**Plasmodium falciparum PF3D7_1358700 (YOP1-like protein, putative) [Q8IDB8]**

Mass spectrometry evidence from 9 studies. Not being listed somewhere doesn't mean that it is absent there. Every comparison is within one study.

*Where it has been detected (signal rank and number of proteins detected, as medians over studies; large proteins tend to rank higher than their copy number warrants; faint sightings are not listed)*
cultured cells (Plasmodium falciparum with Homo sapiens) — no. 160 of 2500 (1 study)
stage V gametocytes — no. 160 of 2300 (1 study)
gametocytes — no. 320 of 4300 (1 study)
asexual blood stage (Plasmodium falciparum with Homo sapiens) — no. 460 of 5900 (1 study)
cultured cells — no. 450 of 3500 (3 studies, 110 to 1000)

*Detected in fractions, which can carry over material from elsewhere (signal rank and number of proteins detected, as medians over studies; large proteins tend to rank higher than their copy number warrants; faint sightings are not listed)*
gametocytes, 35-45% sucrose fraction — no. 40 of 1700 (1 study)
gametocytes, 45-60% sucrose fraction — no. 52 of 1700 (1 study)
gametocytes, 25-35% sucrose fraction — no. 94 of 1600 (1 study)

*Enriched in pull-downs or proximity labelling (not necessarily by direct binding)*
rapalog-induced miniTurbo recruitment to PfVAP vs no rapalog, in streptavidin pull-downs from Plasmodium falciparum 3D7 blood-stage parasites expressing 2xFKBP-PfVAP and FRB-miniTurbo: 2.1× (n=3)
probe 1591 pull-down vs DMSO control, in probe pull-downs from saponin-freed Plasmodium falciparum 3D7 blood-stage parasites: quantified only in probe 1591 (n=3)